Felis catus Aldehyde dehydrogenase (ALDH3A2)

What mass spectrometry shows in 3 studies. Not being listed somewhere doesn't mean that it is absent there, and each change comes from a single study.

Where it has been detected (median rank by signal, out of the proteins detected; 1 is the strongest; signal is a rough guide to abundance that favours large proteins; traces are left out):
- renal medulla — rank 340 of 2400 (1 study)
- renal cortex — rank 380 of 2600 (1 study)
- skeletal muscle — rank 710 of 2100 (1 study)
- connective tissue — rank 1000 of 1800 (1 study)
- oocytes — rank 1800 of 3200 (1 study)